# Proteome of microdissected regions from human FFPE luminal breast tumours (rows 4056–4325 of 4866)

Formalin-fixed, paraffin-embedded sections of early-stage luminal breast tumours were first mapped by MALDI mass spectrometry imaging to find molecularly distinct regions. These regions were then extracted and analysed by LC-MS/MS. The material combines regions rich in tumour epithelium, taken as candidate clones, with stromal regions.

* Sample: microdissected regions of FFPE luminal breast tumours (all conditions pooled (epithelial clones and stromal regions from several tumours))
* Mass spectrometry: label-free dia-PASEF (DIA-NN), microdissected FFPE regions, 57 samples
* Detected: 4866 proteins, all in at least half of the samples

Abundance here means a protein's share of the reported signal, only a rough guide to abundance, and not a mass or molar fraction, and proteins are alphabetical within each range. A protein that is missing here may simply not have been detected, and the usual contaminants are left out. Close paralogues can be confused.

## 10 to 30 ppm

| symbol | protein id | description |
| --- | --- | --- |
| ABCB10 | Q9NRK6 | ATP-binding cassette sub-family B member 10, mitochondrial |
| ADGRL1 | O94910 | Adhesion G protein-coupled receptor L1 |
| ADISSP | Q9GZN8 | Adipose-secreted signaling protein |
| ADO | Q96SZ5 | 2-aminoethanethiol dioxygenase |
| ADPGK | Q9BRR6 | ADP-dependent glucokinase |
| AGAP3 | Q96P47 | Arf-GAP with GTPase, ANK repeat and PH domain-containing protein 3 |
| AGPAT3 | Q9NRZ7 | 1-acyl-sn-glycerol-3-phosphate acyltransferase gamma |
| AGPAT5 | Q9NUQ2 | 1-acyl-sn-glycerol-3-phosphate acyltransferase epsilon |
| ALKBH5 | Q6P6C2 | RNA demethylase ALKBH5 |
| ANKIB1 | Q9P2G1 | Ankyrin repeat and IBR domain-containing protein 1 |
| ANO10 | Q9NW15 | Anoctamin-10 |
| APBB2 | Q92870 | Amyloid beta precursor protein binding family B member 2 |
| ARHGEF37 | A1IGU5 | Rho guanine nucleotide exchange factor 37 |
| ARHGEF5 | Q12774 | Rho guanine nucleotide exchange factor 5 |
| ARID2 | Q68CP9 | AT-rich interactive domain-containing protein 2 |
| ARIH1 | Q9Y4X5 | E3 ubiquitin-protein ligase ARIH1 |
| ARL15 | Q9NXU5 | ADP-ribosylation factor-like protein 15 |
| ARPP19 | P56211 | cAMP-regulated phosphoprotein 19 |
| ASRGL1 | Q7L266 | Isoaspartyl peptidase/L-asparaginase |
| ATP2C1 | P98194 | Calcium-transporting ATPase type 2C member 1 |
| ATP5MG | O75964 | ATP synthase F(0) complex subunit g, mitochondrial |
| BAD | Q92934 | Bcl2-associated agonist of cell death |
| BAG5 | Q9UL15 | BAG family molecular chaperone regulator 5 |
| BAZ2A | Q9UIF9 | Bromodomain adjacent to zinc finger domain protein 2A |
| BTF3L4 | Q96K17 | Transcription factor BTF3 homolog 4 |
| C19orf25 | Q9UFG5 | UPF0449 protein C19orf25 |
| CAB39 | Q9Y376 | Calcium-binding protein 39 |
| CASP8 | Q14790 | Caspase-8 |
| CCDC51 | Q96ER9 | Mitochondrial potassium channel |
| CCDC80 | Q76M96 | Coiled-coil domain-containing protein 80 |
| CD109 | Q6YHK3 | CD109 antigen |
| CDC16 | Q13042 | Cell division cycle protein 16 homolog |
| CDK13 | Q14004 | Cyclin-dependent kinase 13 |
| CDK4 | P11802 | Cyclin-dependent kinase 4 |
| CEP43 | O95684 | Centrosomal protein 43 |
| CES1 | P23141 | Liver carboxylesterase 1 |
| CHKB | Q9Y259 | Choline/ethanolamine kinase |
| CHPT1 | Q8WUD6 | Cholinephosphotransferase 1 |
| CISD2 | Q8N5K1 | CDGSH iron-sulfur domain-containing protein 2 |
| COMMD9 | Q9P000 | COMM domain-containing protein 9 |
| COQ9 | O75208 | Ubiquinone biosynthesis protein COQ9, mitochondrial |
| COX7A2 | P14406 | Cytochrome c oxidase subunit 7A2, mitochondrial |
| CYTH2 | Q99418 | Cytohesin-2 |
| DCAF11 | Q8TEB1 | DDB1- and CUL4-associated factor 11 |
| DCTD | P32321 | Deoxycytidylate deaminase |
| DENND10 | Q8TCE6 | DENN domain-containing protein 10 |
| DGKQ | P52824 | Diacylglycerol kinase theta |
| DGKZ | Q13574 | Diacylglycerol kinase zeta |
| DHX8 | Q14562 | ATP-dependent RNA helicase DHX8 |
| DIMT1 | Q9UNQ2 | Dimethyladenosine transferase |
| DNAJC7 | Q99615 | DnaJ homolog subfamily C member 7 |
| DNTTIP2 | Q5QJE6 | Deoxynucleotidyltransferase terminal-interacting protein 2 |
| DUS1L | Q6P1R4 | tRNA-dihydrouridine(16/17) synthase [NAD(P)(+)]-like |
| DYNLT1 | P63172 | Dynein light chain Tctex-type 1 |
| ECE1 | P42892 | Endothelin-converting enzyme 1 |
| EED | O75530 | Polycomb protein EED |
| EEF1E1 | O43324 | Eukaryotic translation elongation factor 1 epsilon-1 |
| EEF2K | O00418 | Eukaryotic elongation factor 2 kinase |
| EHD3 | Q9NZN3 | EH domain-containing protein 3 |
| ELMO3 | Q96BJ8 | Engulfment and cell motility protein 3 |
| EPB41L5 | Q9HCM4 | Band 4.1-like protein 5 |
| EPHB4 | P54760 | Ephrin type-B receptor 4 |
| ERH | P84090 | Enhancer of rudimentary homolog |
| EVI2B | P34910 | Protein EVI2B |
| EXOSC6 | Q5RKV6 | Exosome complex component MTR3 |
| FHIP2A | Q5W0V3 | FHF complex subunit HOOK interacting protein 2A |
| FMC1 | Q96HJ9 | Protein FMC1 homolog |
| GASK1B | Q6UWH4 | Golgi-associated kinase 1B |
| GATC | O43716 | Glutamyl-tRNA(Gln) amidotransferase subunit C, mitochondrial |
| GFRA1 | P56159 | GDNF family receptor alpha-1 |
| GGCX | P38435 | Vitamin K-dependent gamma-carboxylase |
| GIMAP7 | Q8NHV1 | GTPase IMAP family member 7 |
| GLS | O94925 | Glutaminase kidney isoform, mitochondrial |
| GPRIN3 | Q6ZVF9 | G protein-regulated inducer of neurite outgrowth 3 |
| GRAMD1A | Q96CP6 | Protein Aster-A |
| GSDME | O60443 | Gasdermin-E |
| HAT1 | O14929 | Histone acetyltransferase type B catalytic subunit |
| HIF1AN | Q9NWT6 | Hypoxia-inducible factor 1-alpha inhibitor |
| HYPK | Q9NX55 | Huntingtin-interacting protein K |
| IFT74 | Q96LB3 | Intraflagellar transport protein 74 homolog |
| INPP5K | Q9BT40 | Inositol polyphosphate 5-phosphatase K |
| INTS6 | Q9UL03 | Integrator complex subunit 6 |
| ITPKB | P27987 | Inositol-trisphosphate 3-kinase B |
| IWS1 | Q96ST2 | Protein IWS1 homolog |
| KAT8 | Q9H7Z6 | Histone acetyltransferase KAT8 |
| KDM5C | P41229 | Lysine-specific demethylase 5C |
| KHDRBS3 | O75525 | KH domain-containing, RNA-binding, signal transduction-associated protein 3 |
| KIF3B | O15066 | Kinesin-like protein KIF3B |
| L2HGDH | Q9H9P8 | L-2-hydroxyglutarate dehydrogenase, mitochondrial |
| LACTB | P83111 | Serine beta-lactamase-like protein LACTB, mitochondrial |
| LAD1 | O00515 | Ladinin-1 |
| LENG1 | Q96BZ8 | Leukocyte receptor cluster member 1 |
| LIPE | Q05469 | Hormone-sensitive lipase |
| LPCAT2 | Q7L5N7 | Lysophosphatidylcholine acyltransferase 2 |
| LRRC1 | Q9BTT6 | Leucine-rich repeat-containing protein 1 |
| LSG1 | Q9H089 | Large subunit GTPase 1 homolog |
| LTBP1 | Q14766 | Latent-transforming growth factor beta-binding protein 1 |
| MAGI1 | Q96QZ7 | Membrane-associated guanylate kinase, WW and PDZ domain-containing protein 1 |
| MAPK9 | P45984 | Mitogen-activated protein kinase 9 |
| MARK3 | P27448 | MAP/microtubule affinity-regulating kinase 3 |
| MBLAC1 | A4D2B0 | Metallo-beta-lactamase domain-containing protein 1 |
| MBLAC2 | Q68D91 | Acyl-coenzyme A thioesterase MBLAC2 |
| MED15 | Q96RN5 | Mediator of RNA polymerase II transcription subunit 15 |
| MED24 | O75448 | Mediator of RNA polymerase II transcription subunit 24 |
| MINPP1 | Q9UNW1 | Multiple inositol polyphosphate phosphatase 1 |
| MIOS | Q9NXC5 | GATOR2 complex protein MIOS |
| MLST8 | Q9BVC4 | Target of rapamycin complex subunit LST8 |
| MPP7 | Q5T2T1 | MAGUK p55 subfamily member 7 |
| MROH1 | Q8NDA8 | Maestro heat-like repeat-containing protein family member 1 |
| MRPL10 | Q7Z7H8 | Large ribosomal subunit protein uL10m |
| MRPL14 | Q6P1L8 | Large ribosomal subunit protein uL14m |
| MRPL48 | Q96GC5 | Large ribosomal subunit protein mL48 |
| MRPS11 | P82912 | Small ribosomal subunit protein uS11m |
| MRPS21 | P82921 | Small ribosomal subunit protein bS21m |
| MRPS30 | Q9NP92 | Large ribosomal subunit protein mL65 |
| MTIF3 | Q9H2K0 | Translation initiation factor IF-3, mitochondrial |
| MTMR1 | Q13613 | Phosphatidylinositol-3-phosphate phosphatase MTMR1 |
| MTMR6 | Q9Y217 | Phosphatidylinositol-3,5-bisphosphate 3-phosphatase MTMR6 |
| MTX1 | Q13505 | Metaxin-1 |
| MVK | Q03426 | Mevalonate kinase |
| MYCBP2 | O75592 | E3 ubiquitin-protein ligase MYCBP2 |
| MZT2B | Q6NZ67 | Mitotic-spindle organizing protein 2B |
| NADSYN1 | Q6IA69 | Glutamine-dependent NAD(+) synthetase |
| NAGLU | P54802 | Alpha-N-acetylglucosaminidase |
| NCF4 | Q15080 | Neutrophil cytosol factor 4 |
| NCKIPSD | Q9NZQ3 | NCK-interacting protein with SH3 domain |
| NCOA1 | Q15788 | Nuclear receptor coactivator 1 |
| NDUFA12 | Q9UI09 | NADH dehydrogenase [ubiquinone] 1 alpha subcomplex subunit 12 |
| NDUFAF7 | Q7L592 | Protein arginine methyltransferase NDUFAF7, mitochondrial |
| NEDD1 | Q8NHV4 | Protein NEDD1 |
| NEGR1 | Q7Z3B1 | Neuronal growth regulator 1 |
| NELFCD | Q8IXH7 | Negative elongation factor C/D |
| NEU1 | Q99519 | Sialidase-1 |
| NFATC1 | O95644 | Nuclear factor of activated T-cells, cytoplasmic 1 |
| NFKBIA | P25963 | NF-kappa-B inhibitor alpha |
| NKAP | Q8N5F7 | NF-kappa-B-activating protein |
| NLRX1 | Q86UT6 | NLR family member X1 |
| NOC3L | Q8WTT2 | Nucleolar complex protein 3 homolog |
| NOL3 | O60936 | Nucleolar protein 3 |
| NOL6 | Q9H6R4 | Nucleolar protein 6 |
| NSMCE3 | Q96MG7 | Non-structural maintenance of chromosomes element 3 homolog |
| NUDT16L1 | Q9BRJ7 | Tudor-interacting repair regulator protein |
| NUP85 | Q9BW27 | Nuclear pore complex protein Nup85 |
| OAS2 | P29728 | 2'-5'-oligoadenylate synthase 2 |
| ORM2 | P19652 | Alpha-1-acid glycoprotein 2 |
| OSBPL9 | Q96SU4 | Oxysterol-binding protein-related protein 9 |
| OSCP1 | Q8WVF1 | Protein OSCP1 |
| P3H4 | Q92791 | Endoplasmic reticulum protein SC65 |
| PARD6B | Q9BYG5 | Partitioning defective 6 homolog beta |
| PARP4 | Q9UKK3 | Protein mono-ADP-ribosyltransferase PARP4 |
| PAXBP1 | Q9Y5B6 | PAX3- and PAX7-binding protein 1 |
| PDE6D | O43924 | Retinal rod rhodopsin-sensitive cGMP 3',5'-cyclic phosphodiesterase subunit delta |
| PHACTR4 | Q8IZ21 | Phosphatase and actin regulator 4 |
| PHC2 | Q8IXK0 | Polyhomeotic-like protein 2 |
| PHC3 | Q8NDX5 | Polyhomeotic-like protein 3 |
| PHLDB2 | Q86SQ0 | Pleckstrin homology-like domain family B member 2 |
| PIEZO1 | Q92508 | Piezo-type mechanosensitive ion channel component 1 |
| PIGK | Q92643 | GPI-anchor transamidase |
| PITPNM1 | O00562 | Membrane-associated phosphatidylinositol transfer protein 1 |
| POLD2 | P49005 | DNA polymerase delta subunit 2 |
| POLG | P54098 | DNA polymerase subunit gamma-1 |
| PPP1R10 | Q96QC0 | Serine/threonine-protein phosphatase 1 regulatory subunit 10 |
| PPP4R2 | Q9NY27 | Serine/threonine-protein phosphatase 4 regulatory subunit 2 |
| PPP6R1 | Q9UPN7 | Serine/threonine-protein phosphatase 6 regulatory subunit 1 |
| PPWD1 | Q96BP3 | Peptidylprolyl isomerase domain and WD repeat-containing protein 1 |
| PRCC | Q92733 | Proline-rich protein PRCC |
| PRMT6 | Q96LA8 | Protein arginine N-methyltransferase 6 |
| PROS1 | P07225 | Vitamin K-dependent protein S |
| PRR14 | Q9BWN1 | Proline-rich protein 14 |
| PSMB10 | P40306 | Proteasome subunit beta type-10 |
| PTPRG | P23470 | Receptor-type tyrosine-protein phosphatase gamma |
| QPCTL | Q9NXS2 | Glutaminyl-peptide cyclotransferase-like protein |
| RALBP1 | Q15311 | RalA-binding protein 1 |
| RALGPS2 | Q86X27 | Ras-specific guanine nucleotide-releasing factor RalGPS2 |
| RAP2B | P61225 | Ras-related protein Rap-2b |
| RASA1 | P20936 | Ras GTPase-activating protein 1 |
| RASIP1 | Q5U651 | Ras-interacting protein 1 |
| RBM15B | Q8NDT2 | Putative RNA-binding protein 15B |
| RBM38 | Q9H0Z9 | RNA-binding protein 38 |
| RELB | Q01201 | Transcription factor RelB |
| REPIN1 | Q9BWE0 | DNA-binding protein REPIN1 |
| RNF123 | Q5XPI4 | E3 ubiquitin-protein ligase RNF123 |
| RPE | Q96AT9 | Ribulose-phosphate 3-epimerase |
| RPF2 | Q9H7B2 | Ribosome production factor 2 homolog |
| RPS19BP1 | Q86WX3 | Active regulator of SIRT1 |
| RPS6KA5 | O75582 | Ribosomal protein S6 kinase alpha-5 |
| RSL24D1 | Q9UHA3 | Probable ribosome biogenesis protein RLP24 |
| RTKN | Q9BST9 | Rhotekin |
| RUSF1 | Q96GQ5 | RUS family member 1 |
| RXRB | P28702 | Retinoic acid receptor RXR-beta |
| SAP30BP | Q9UHR5 | SAP30-binding protein |
| SCAF11 | Q99590 | Protein SCAF11 |
| SCARB1 | Q8WTV0 | Scavenger receptor class B member 1 |
| SDF4 | Q9BRK5 | 45 kDa calcium-binding protein |
| SEC62 | Q99442 | Translocation protein SEC62 |
| SEMA3C | Q99985 | Semaphorin-3C |
| SEMA4B | Q9NPR2 | Semaphorin-4B |
| SEPTIN5 | Q99719 | Septin-5 |
| SESTD1 | Q86VW0 | SEC14 domain and spectrin repeat-containing protein 1 |
| SF3B5 | Q9BWJ5 | Splicing factor 3B subunit 5 |
| SIPA1L3 | O60292 | Signal-induced proliferation-associated 1-like protein 3 |
| SLC25A10 | Q9UBX3 | Mitochondrial dicarboxylate carrier |
| SLC4A1AP | Q9BWU0 | Kanadaptin |
| SLC4A7 | Q9Y6M7 | Sodium bicarbonate cotransporter 3 |
| SMTN | P53814 | Smoothelin |
| SNIP1 | Q8TAD8 | Smad nuclear-interacting protein 1 |
| SOS1 | Q07889 | Son of sevenless homolog 1 |
| SP3 | Q02447 | Transcription factor Sp3 |
| SPG11 | Q96JI7 | Spatacsin |
| SPG21 | Q9NZD8 | Maspardin |
| SPINT1 | O43278 | Kunitz-type protease inhibitor 1 |
| SPNS1 | Q9H2V7 | Protein spinster homolog 1 |
| SRGAP2 | O75044 | SLIT-ROBO Rho GTPase-activating protein 2 |
| ST6GAL1 | P15907 | Beta-galactoside alpha-2,6-sialyltransferase 1 |
| STARD3NL | O95772 | STARD3 N-terminal-like protein |
| STING1 | Q86WV6 | Stimulator of interferon genes protein |
| STK11IP | Q8N1F8 | Serine/threonine-protein kinase 11-interacting protein |
| STK38L | Q9Y2H1 | Serine/threonine-protein kinase 38-like |
| SYNRG | Q9UMZ2 | Synergin gamma |
| TACO1 | Q9BSH4 | Translational activator of cytochrome c oxidase 1 |
| TAF6 | P49848 | Transcription initiation factor TFIID subunit 6 |
| TAF9 | Q16594 | Transcription initiation factor TFIID subunit 9 |
| TANC1 | Q9C0D5 | Protein TANC1 |
| TAOK1 | Q7L7X3 | Serine/threonine-protein kinase TAO1 |
| TARBP1 | Q13395 | tRNA (guanosine(18)-2'-O)-methyltransferase TARBP1 |
| TASOR | Q9UK61 | Protein TASOR |
| TBC1D13 | Q9NVG8 | TBC1 domain family member 13 |
| TBC1D2 | Q9BYX2 | TBC1 domain family member 2A |
| TBC1D8B | Q0IIM8 | TBC1 domain family member 8B |
| TBCEL | Q5QJ74 | Tubulin-specific chaperone cofactor E-like protein |
| TBL3 | Q12788 | Transducin beta-like protein 3 |
| TCEA3 | O75764 | Transcription elongation factor A protein 3 |
| TIMM13 | Q9Y5L4 | Mitochondrial import inner membrane translocase subunit Tim13 |
| TMBIM6 | P55061 | Bax inhibitor 1 |
| TMC4 | Q7Z404 | Voltage-gated chloride channel TMC4 |
| TMEM30B | Q3MIR4 | Cell cycle control protein 50B |
| TMEM33 | P57088 | Transmembrane protein 33 |
| TMPPE | Q6ZT21 | Transmembrane protein with metallophosphoesterase domain |
| TMX2 | Q9Y320 | Thioredoxin-related transmembrane protein 2 |
| TNPO3 | Q9Y5L0 | Transportin-3 |
| TOM1L1 | O75674 | TOM1-like protein 1 |
| TOP2A | P11388 | DNA topoisomerase 2-alpha |
| TREX1 | Q9NSU2 | Three-prime repair exonuclease 1 |
| TRMT10C | Q7L0Y3 | tRNA methyltransferase 10 homolog C |
| TSC1 | Q92574 | Hamartin |
| TSEN34 | Q9BSV6 | tRNA-splicing endonuclease subunit Sen34 |
| TTC39A | Q5SRH9 | Tetratricopeptide repeat protein 39A |
| TTC4 | O95801 | Tetratricopeptide repeat protein 4 |
| TTC9C | Q8N5M4 | Tetratricopeptide repeat protein 9C |
| TUBGCP3 | Q96CW5 | Gamma-tubulin complex component 3 |
| TXNDC9 | O14530 | Thioredoxin domain-containing protein 9 |
| TYROBP | O43914 | TYRO protein tyrosine kinase-binding protein |
| TYW5 | A2RUC4 | tRNA wybutosine-synthesizing protein 5 |
| UBE2Q1 | Q7Z7E8 | Ubiquitin-conjugating enzyme E2 Q1 |
| UBIAD1 | Q9Y5Z9 | UbiA prenyltransferase domain-containing protein 1 |
| UBR3 | Q6ZT12 | E3 ubiquitin-protein ligase UBR3 |
| VIPAS39 | Q9H9C1 | Spermatogenesis-defective protein 39 homolog |
| VPS50 | Q96JG6 | Syndetin |
| VRK2 | Q86Y07 | Serine/threonine-protein kinase VRK2 |
| VTI1A | Q96AJ9 | Vesicle transport through interaction with t-SNAREs homolog 1A |
| WWC3 | Q9ULE0 | Protein WWC3 |
| WWP1 | Q9H0M0 | NEDD4-like E3 ubiquitin-protein ligase WWP1 |
| XPC | Q01831 | DNA repair protein complementing XP-C cells |
| XPOT | O43592 | Exportin-T |
| YPEL5 | P62699 | Protein yippee-like 5 |
| ZFP91 | Q96JP5 | E3 ubiquitin-protein ligase ZFP91 |
| ZMYND8 | Q9ULU4 | MYND-type zinc finger-containing chromatin reader ZMYND8 |
| ZNF385A | Q96PM9 | Zinc finger protein 385A |
| ZNF592 | Q92610 | Zinc finger protein 592 |
| ZNF622 | Q969S3 | Cytoplasmic 60S subunit biogenesis factor ZNF622 |